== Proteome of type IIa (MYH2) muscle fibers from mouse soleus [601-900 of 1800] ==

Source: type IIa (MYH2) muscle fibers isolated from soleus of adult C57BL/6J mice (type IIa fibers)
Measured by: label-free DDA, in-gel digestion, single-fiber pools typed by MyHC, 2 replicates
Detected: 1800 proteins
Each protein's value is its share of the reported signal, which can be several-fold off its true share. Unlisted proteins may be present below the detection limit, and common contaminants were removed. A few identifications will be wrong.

Cmya5 (Cardiomyopathy-associated protein 5)  20 ppm
Kyat3 (Kynurenine--oxoglutarate transaminase 3)  20 ppm
Ap1b1 (AP-1 complex subunit beta-1)  20 ppm
Wfs1 (Wolframin)  20 ppm
Amacr (Alpha-methylacyl-CoA racemase)  20 ppm
Iba57 (Iron-sulfur cluster assembly factor IBA57, mitochondrial)  20 ppm
Cav3 (Caveolin-3)  20 ppm
Rpl10a (Large ribosomal subunit protein uL1)  19 ppm
Dcn (Decorin)  19 ppm
Psmb6 (Proteasome subunit beta type-6)  19 ppm
Npepps (Puromycin-sensitive aminopeptidase)  19 ppm
Hmox2 (Heme oxygenase 2)  19 ppm
Camk2b (Calcium/calmodulin-dependent protein kinase type II subunit beta)  19 ppm
Eef1a1 (Elongation factor 1-alpha 1)  19 ppm
Twf2 (Twinfilin-2)  19 ppm
Rps13 (Small ribosomal subunit protein uS15)  19 ppm
Rack1 (Small ribosomal subunit protein RACK1)  19 ppm
Arg1 (Arginase-1)  19 ppm
Pacsin3 (Protein kinase C and casein kinase II substrate protein 3)  19 ppm
Stip1 (Stress-induced-phosphoprotein 1)  19 ppm
Dhodh (Dihydroorotate dehydrogenase (quinone), mitochondrial)  19 ppm
Scp2 (Sterol carrier protein 2)  19 ppm
Sgca (Alpha-sarcoglycan)  19 ppm
Manf (Mesencephalic astrocyte-derived neurotrophic factor)  18 ppm
Serpinh1 (Serpin H1)  18 ppm
Slc25a22 (Mitochondrial glutamate carrier 1)  18 ppm
Col6a1 (Collagen alpha-1(VI) chain)  18 ppm
Rpl5 (Large ribosomal subunit protein uL18)  18 ppm
Emc2 (ER membrane protein complex subunit 2)  18 ppm
Eno2 (Gamma-enolase)  18 ppm
Sirt5 (NAD-dependent protein deacylase sirtuin-5, mitochondrial)  18 ppm
Dync1i2 (Cytoplasmic dynein 1 intermediate chain 2)  18 ppm
Timm9 (Mitochondrial import inner membrane translocase subunit Tim9)  18 ppm
Rps10 (Small ribosomal subunit protein eS10)  18 ppm
Eif2s1 (Eukaryotic translation initiation factor 2 subunit 1)  18 ppm
Apoa1 (Apolipoprotein A-I)  18 ppm
Hacd1 (Very-long-chain (3R)-3-hydroxyacyl-CoA dehydratase 1)  18 ppm
Coro6 (Coronin-6)  18 ppm
Por (NADPH--cytochrome P450 reductase)  17 ppm
Lipe (Hormone-sensitive lipase)  17 ppm
Cavin2 (Caveolae-associated protein 2)  17 ppm
Blmh (Bleomycin hydrolase)  17 ppm
Atad1 (Outer mitochondrial transmembrane helix translocase)  17 ppm
Rps14 (Small ribosomal subunit protein uS11)  17 ppm
Acaa1a (3-ketoacyl-CoA thiolase A, peroxisomal)  17 ppm
Pdlim3 (PDZ and LIM domain protein 3)  17 ppm
Tgm2 (Protein-glutamine gamma-glutamyltransferase 2)  17 ppm
Anxa7 (Annexin A7)  17 ppm
Fahd1 (Oxaloacetate tautomerase FAHD1, mitochondrial)  17 ppm
Tpp2 (Tripeptidyl-peptidase 2)  17 ppm
Mrpl1 (Large ribosomal subunit protein uL1m)  16 ppm
Rpsa (Small ribosomal subunit protein uS2)  16 ppm
Gstm1 (Glutathione S-transferase Mu 1)  16 ppm
Ptrh2 (Peptidyl-tRNA hydrolase 2, mitochondrial)  16 ppm
Shmt2 (Serine hydroxymethyltransferase, mitochondrial)  16 ppm
Mtres1 (Mitochondrial transcription rescue factor 1)  16 ppm
Psmd12 (26S proteasome non-ATPase regulatory subunit 12)  16 ppm
Synj2bp (Synaptojanin-2-binding protein)  16 ppm
Pnpt1 (Polyribonucleotide nucleotidyltransferase 1, mitochondrial)  16 ppm
Mtatp8 (ATP synthase F(0) complex subunit 8)  16 ppm
Echdc2 (Enoyl-CoA hydratase domain-containing protein 2, mitochondrial)  16 ppm
Dnajb11 (DnaJ homolog subfamily B member 11)  16 ppm
Tmt1a (Methyltransferase like 7A1)  16 ppm
Rab7a (Ras-related protein Rab-7a)  16 ppm
Uba1 (Ubiquitin-like modifier-activating enzyme 1)  15 ppm
Rpl23a (Large ribosomal subunit protein uL23)  15 ppm
Ndufaf1 (Complex I intermediate-associated protein 30, mitochondrial)  15 ppm
Dglucy (D-glutamate cyclase, mitochondrial)  15 ppm
Ptgr3 (Prostaglandin reductase-3)  15 ppm
Hccs (Holocytochrome c-type synthase)  15 ppm
Uggt1 (UDP-glucose:glycoprotein glucosyltransferase 1)  15 ppm
Ppia (Peptidyl-prolyl cis-trans isomerase A)  15 ppm
Dctn2 (Dynactin subunit 2)  15 ppm
Eif3l (Eukaryotic translation initiation factor 3 subunit L)  15 ppm
Gbe1 (1,4-alpha-glucan-branching enzyme)  15 ppm
Rap1a (Ras-related protein Rap-1A)  15 ppm
Emc1 (ER membrane protein complex subunit 1)  15 ppm
Chchd2 (Coiled-coil-helix-coiled-coil-helix domain-containing protein 2)  15 ppm
Psmc5 (26S proteasome regulatory subunit 8)  15 ppm
Ighg1 (Ig gamma-1 chain C region secreted form)  15 ppm
Ywhab (14-3-3 protein beta/alpha)  15 ppm
Ank1 (Ankyrin 1, erythroid)  15 ppm
Fabp5 (Fatty acid-binding protein 5)  14 ppm
Htra2 (Serine protease HTRA2, mitochondrial)  14 ppm
Gpd1 (Glycerol-3-phosphate dehydrogenase [NAD(+)], cytoplasmic)  14 ppm
Tmem11 (Transmembrane protein 11, mitochondrial)  14 ppm
Dpysl2 (Dihydropyrimidinase-related protein 2)  14 ppm
Fth1 (Ferritin heavy chain)  14 ppm
Gpx4 (Phospholipid hydroperoxide glutathione peroxidase GPX4)  14 ppm
Rpl26 (Large ribosomal subunit protein uL24)  14 ppm
Glrx5 (Glutaredoxin-related protein 5, mitochondrial)  14 ppm
Col6a2 (Collagen alpha-2(VI) chain)  14 ppm
Txnrd2 (Thioredoxin reductase 2, mitochondrial)  14 ppm
Cfl1 (Cofilin-1)  14 ppm
Mrpl37 (Large ribosomal subunit protein mL37)  14 ppm
Col1a1 (Collagen alpha-1(I) chain)  13 ppm
Rtn3 (Reticulon-3)  13 ppm
Dars1 (Aspartate--tRNA ligase, cytoplasmic)  13 ppm
Nmnat3 (Nicotinamide/nicotinic acid mononucleotide adenylyltransferase 3)  13 ppm
Nt5dc3 (5'-nucleotidase domain-containing protein 3)  13 ppm
Dap3 (Small ribosomal subunit protein mS29)  13 ppm
Speg (Striated muscle-specific serine/threonine-protein kinase)  13 ppm
Prxl2b (Prostamide/prostaglandin F synthase)  13 ppm
Rdx (Radixin)  13 ppm
Rhoa (Transforming protein RhoA)  13 ppm
Cdnf (Cerebral dopamine neurotrophic factor)  13 ppm
Mri1 (Methylthioribose-1-phosphate isomerase)  13 ppm
Psmb2 (Proteasome subunit beta type-2)  13 ppm
Dhrs7 (Dehydrogenase/reductase SDR family member 7)  13 ppm
Gfm2 (Ribosome-releasing factor 2, mitochondrial)  13 ppm
Rps15a (Small ribosomal subunit protein uS8)  13 ppm
Rpl27 (Large ribosomal subunit protein eL27)  13 ppm
Ganab (Neutral alpha-glucosidase AB)  13 ppm
Oxnad1 (Oxidoreductase NAD-binding domain-containing protein 1)  13 ppm
Camk2a (calcium/calmodulin-dependent protein kinase)  13 ppm
Ghitm (Growth hormone-inducible transmembrane protein)  13 ppm
Mrps22 (Small ribosomal subunit protein mS22)  13 ppm
Synpo2 (Synaptopodin-2)  13 ppm
Rdh14 (Retinol dehydrogenase 14)  13 ppm
Nrap (Nebulin-related-anchoring protein)  13 ppm
Adsl (Adenylosuccinate lyase)  13 ppm
Mrpl46 (Large ribosomal subunit protein mL46)  12 ppm
Cisd2 (CDGSH iron-sulfur domain-containing protein 2)  12 ppm
Ociad1 (OCIA domain-containing protein 1)  12 ppm
Psmb7 (Proteasome subunit beta type-7)  12 ppm
Mrps27 (Small ribosomal subunit protein mS27)  12 ppm
Psma2 (Proteasome subunit alpha type-2)  12 ppm
Glod4 (Glyoxalase domain-containing protein 4)  12 ppm
Eef1d (Elongation factor 1-delta)  12 ppm
Slc27a1 (Long-chain fatty acid transport protein 1)  12 ppm
Lyrm4 (LYR motif-containing protein 4)  12 ppm
Psmd4 (26S proteasome non-ATPase regulatory subunit 4)  12 ppm
Tcap (Telethonin)  12 ppm
Hyou1 (Hypoxia up-regulated protein 1)  12 ppm
Tmed9 (Transmembrane emp24 domain-containing protein 9)  12 ppm
Kars1 (Lysine--tRNA ligase)  12 ppm
Prkaca/Prkacb (cAMP-dependent protein kinase catalytic subunit alpha)  12 ppm
Mlec (Malectin)  12 ppm
Pgm5 (Phosphoglucomutase-like protein 5)  12 ppm
Tmed1 (Transmembrane emp24 domain-containing protein 1)  12 ppm
Amy1/Amy2a5 (Alpha-amylase 1)  12 ppm
Esd (S-formylglutathione hydrolase)  12 ppm
Atpaf1 (ATP synthase mitochondrial F1 complex assembly factor 1)  12 ppm
Mrps26 (Small ribosomal subunit protein mS26)  12 ppm
Ablim1 (Actin-binding LIM protein 1)  12 ppm
Nudt7 (Peroxisomal coenzyme A diphosphatase NUDT7)  12 ppm
Tmed5 (Transmembrane emp24 domain-containing protein 5)  12 ppm
Rpl8 (Large ribosomal subunit protein uL2)  12 ppm
Pcmt1 (Protein-L-isoaspartate(D-aspartate) O-methyltransferase)  12 ppm
Sod1 (Superoxide dismutase [Cu-Zn])  12 ppm
Prkar2a (cAMP-dependent protein kinase type II-alpha regulatory subunit)  12 ppm
Dnajb4 (DnaJ homolog subfamily B member 4)  12 ppm
Tmem143 (Transmembrane protein 143)  11 ppm
Ctsb (Cathepsin B)  11 ppm
Alad (Delta-aminolevulinic acid dehydratase)  11 ppm
Mpst (3-mercaptopyruvate sulfurtransferase)  11 ppm
Tmed2 (Transmembrane p24 trafficking protein 2)  11 ppm
Zmpste24 (CAAX prenyl protease 1 homolog)  11 ppm
Rplp2 (Large ribosomal subunit protein P2)  11 ppm
Plpbp (Pyridoxal phosphate homeostasis protein)  11 ppm
Rps12 (Small ribosomal subunit protein eS12)  11 ppm
Cul5 (Cullin-5)  11 ppm
Actr1b (Beta-centractin)  11 ppm
Etfrf1 (Electron transfer flavoprotein regulatory factor 1)  11 ppm
Pon3 (Serum paraoxonase/lactonase 3)  11 ppm
Comt (Catechol O-methyltransferase)  11 ppm
Bcl2l13 (Bcl-2-like protein 13)  11 ppm
Pgam5 (Serine/threonine-protein phosphatase PGAM5, mitochondrial)  11 ppm
Dnpep (Aspartyl aminopeptidase)  11 ppm
Diaph1 (Protein diaphanous homolog 1)  11 ppm
Mrpl19 (Large ribosomal subunit protein bL19m)  11 ppm
Gdi2 (Rab GDP dissociation inhibitor beta)  11 ppm
Uqcc2 (Ubiquinol-cytochrome c reductase complex assembly factor 2)  11 ppm
Fitm2 (Acyl-coenzyme A diphosphatase FITM2)  11 ppm
Mthfd1 (C-1-tetrahydrofolate synthase, cytoplasmic)  10 ppm
Mix23 (Protein MIX23)  10 ppm
Romo1 (Reactive oxygen species modulator 1)  10 ppm
Pgrmc2 (Membrane-associated progesterone receptor component 2)  10 ppm
Cavin4 (Caveolae-associated protein 4)  10 ppm
Itgb1 (Integrin beta-1)  10 ppm
Pafah1b1 (Platelet-activating factor acetylhydrolase IB subunit beta)  10 ppm
Eprs1 (Bifunctional glutamate/proline--tRNA ligase)  10 ppm
Pdia4 (Protein disulfide-isomerase A4)  10 ppm
Rpl9 (Large ribosomal subunit protein uL6)  10 ppm
Akr7a2 (Aflatoxin B1 aldehyde reductase member 2)  10 ppm
Erp44 (Endoplasmic reticulum resident protein 44)  10 ppm
Igkv1-110 (Ig kappa chain V-II region 26-10)  10 ppm
Sco1 (Protein SCO1 homolog, mitochondrial)  10 ppm
Coa3 (Cytochrome c oxidase assembly factor 3 homolog, mitochondrial)  10 ppm
Flna (Filamin-A)  10 ppm
Rac1/Rac2/Rac3 (Ras-related C3 botulinum toxin substrate 1)  10 ppm
Pxmp2 (Peroxisomal membrane protein 2)  10 ppm
Mrps23 (Small ribosomal subunit protein mS23)  10 ppm
Csnk2a1 (Casein kinase II subunit alpha)  10 ppm
Pon2 (Serum paraoxonase/arylesterase 2)  9.9 ppm
Myh6 (Cardiac myosin heavy chain alpha)  9.8 ppm
Tmem126a (Transmembrane protein 126A)  9.6 ppm
Clpp (ATP-dependent Clp protease proteolytic subunit, mitochondrial)  9.6 ppm
Erap1 (Endoplasmic reticulum aminopeptidase 1)  9.6 ppm
Oxsm (3-oxoacyl-[acyl-carrier-protein] synthase, mitochondrial)  9.6 ppm
Ndufaf4 (NADH dehydrogenase [ubiquinone] 1 alpha subcomplex assembly factor 4)  9.5 ppm
Cdc42 (Cell division control protein 42 homolog)  9.5 ppm
Hnrnpa2b1 (Heterogeneous nuclear ribonucleoproteins A2/B1)  9.4 ppm
Ppp2r2a (Serine/threonine-protein phosphatase 2A 55 kDa regulatory subunit B alpha isoform)  9.4 ppm
Mpz (Myelin protein P0)  9.3 ppm
Rps11 (Small ribosomal subunit protein uS17)  9.3 ppm
Myh14 (Myosin-14)  9.2 ppm
Mrpl13 (Large ribosomal subunit protein uL13m)  9.1 ppm
Camk2d (Calcium/calmodulin-dependent protein kinase type II subunit delta)  9.1 ppm
Pecr (Peroxisomal trans-2-enoyl-CoA reductase)  9 ppm
Grhpr (Glyoxylate reductase/hydroxypyruvate reductase)  9 ppm
Anxa1 (Annexin A1)  9 ppm
Dcakd (Dephospho-CoA kinase domain-containing protein)  9 ppm
Mypn (Myopalladin)  9 ppm
Hsp90aa1 (Heat shock protein HSP 90-alpha)  9 ppm
Golgb1 (Golgin B1)  9 ppm
Dmac1 (Distal membrane-arm assembly complex protein 1)  9 ppm
Arhgdia (Rho GDP-dissociation inhibitor 1)  8.9 ppm
Rps25 (Small ribosomal subunit protein eS25)  8.9 ppm
Lman1 (Protein ERGIC-53)  8.9 ppm
Sgcb (Beta-sarcoglycan)  8.9 ppm
Cox7c (Cytochrome c oxidase subunit 7C, mitochondrial)  8.9 ppm
Ssr4 (Translocon-associated protein subunit delta)  8.9 ppm
Ccdc47 (PAT complex subunit CCDC47)  8.9 ppm
Pkp1 (Plakophilin-1)  8.8 ppm
Rab5b (Ras-related protein Rab-5B)  8.8 ppm
Mrpl11 (Large ribosomal subunit protein uL11m)  8.8 ppm
Mrps30 (Large ribosomal subunit protein mL65)  8.8 ppm
Ddx3x/D1Pas1 (ATP-dependent RNA helicase DDX3X)  8.8 ppm
Rtn1 (Reticulon-1)  8.8 ppm
Bcs1l (Mitochondrial chaperone BCS1)  8.8 ppm
Mcat (Malonyl-CoA-acyl carrier protein transacylase, mitochondrial)  8.7 ppm
Rpl35a (Large ribosomal subunit protein eL33)  8.7 ppm
Eif3f (Eukaryotic translation initiation factor 3 subunit F)  8.7 ppm
Mcur1 (Mitochondrial calcium uniporter regulator 1)  8.7 ppm
Dnase1l1 (Deoxyribonuclease-1-like 1)  8.5 ppm
Capn1 (Calpain-1 catalytic subunit)  8.5 ppm
Lrrc39 (Leucine-rich repeat-containing protein 39)  8.4 ppm
Itga7 (Integrin alpha-7)  8.4 ppm
Mcee (Methylmalonyl-CoA epimerase, mitochondrial)  8.3 ppm
Isca2 (Iron-sulfur cluster assembly 2 homolog, mitochondrial)  8.3 ppm
Ptcd3 (Small ribosomal subunit protein mS39)  8.2 ppm
Hmgb1 (High mobility group protein B1)  8.2 ppm
Nadk2 (NAD kinase 2, mitochondrial)  8.2 ppm
Sptan1 (Spectrin alpha chain, non-erythrocytic 1)  8.2 ppm
Tpm4 (Tropomyosin alpha-4 chain)  8.1 ppm
Akr1b1 (Aldo-keto reductase family 1 member B1)  8.1 ppm
Mrpl39 (Large ribosomal subunit protein mL39)  8 ppm
Pdlim1 (PDZ and LIM domain protein 1)  8 ppm
Fdx1 (Adrenodoxin, mitochondrial)  8 ppm
Timmdc1 (Complex I assembly factor TIMMDC1, mitochondrial)  8 ppm
Rab21 (Ras-related protein Rab-21)  8 ppm
Napa (Alpha-soluble NSF attachment protein)  8 ppm
Mrpl28 (Large ribosomal subunit protein bL28m)  7.9 ppm
Atpaf2 (ATP synthase mitochondrial F1 complex assembly factor 2)  7.9 ppm
Rpl18a (Large ribosomal subunit protein eL20)  7.9 ppm
Mmab (Corrinoid adenosyltransferase MMAB)  7.9 ppm
Ccdc90b (Coiled-coil domain-containing protein 90B, mitochondrial)  7.9 ppm
Abcb10 (ATP-binding cassette sub-family B member 10, mitochondrial)  7.9 ppm
Ywhah (14-3-3 protein eta)  7.8 ppm
Prelp (Prolargin)  7.8 ppm
Lypla1 (Acyl-protein thioesterase 1)  7.7 ppm
Cops5 (COP9 signalosome complex subunit 5)  7.7 ppm
Fmod (Fibromodulin)  7.7 ppm
Gart (Trifunctional purine biosynthetic protein adenosine-3)  7.7 ppm
Nap1l4 (Nucleosome assembly protein 1-like 4)  7.6 ppm
Mbp (Myelin basic protein)  7.6 ppm
Prkcsh (Glucosidase 2 subunit beta)  7.6 ppm
Lgals1 (Galectin-1)  7.6 ppm
Msn (Moesin)  7.6 ppm
Actr3 (Actin-related protein 3)  7.5 ppm
Bag2 (BAG family molecular chaperone regulator 2)  7.5 ppm
Timm8b (Mitochondrial import inner membrane translocase subunit Tim8 B)  7.5 ppm
Nccrp1 (F-box only protein 50)  7.5 ppm
Ppp1r12b (Protein phosphatase 1 regulatory subunit 12B)  7.5 ppm
Smdt1 (Essential MCU regulator, mitochondrial)  7.4 ppm
Eif3h (Eukaryotic translation initiation factor 3 subunit H)  7.4 ppm
Ca2 (Carbonic anhydrase 2)  7.4 ppm
Ehd4 (EH domain-containing protein 4)  7.3 ppm
Atp6v1b2/Atp6v1b1 (V-type proton ATPase subunit B, brain isoform)  7.3 ppm
Elob (Elongin-B)  7.3 ppm
Tmem43 (Transmembrane protein 43)  7.2 ppm
Pam16 (Mitochondrial import inner membrane translocase subunit TIM16)  7.2 ppm
Cdipt (CDP-diacylglycerol--inositol 3-phosphatidyltransferase)  7.1 ppm
Preb (Guanine nucleotide-exchange factor SEC12)  7.1 ppm
Sec22b (Vesicle-trafficking protein SEC22b)  7.1 ppm
Myl12b (Myosin regulatory light chain 12B)  7 ppm
Mrrf (Ribosome-recycling factor, mitochondrial)  7 ppm
Tmed7 (Transmembrane emp24 domain-containing protein 7)  7 ppm
Mfn1 (Mitofusin-1)  7 ppm
Tkt (Transketolase)  7 ppm
Iscu (Iron-sulfur cluster assembly enzyme ISCU)  7 ppm
Lrrc2 (Leucine-rich repeat-containing protein 2)  7 ppm
Mmaa (Methylmalonic aciduria type A homolog, mitochondrial)  6.9 ppm
Mrpl21 (Large ribosomal subunit protein bL21m)  6.9 ppm
Aldh7a1 (Alpha-aminoadipic semialdehyde dehydrogenase)  6.9 ppm
Bag3 (BAG family molecular chaperone regulator 3)  6.8 ppm
Pfn1 (Profilin-1)  6.8 ppm
Myh9 (Myosin-9)  6.8 ppm
Cand2 (Cullin-associated NEDD8-dissociated protein 2)  6.7 ppm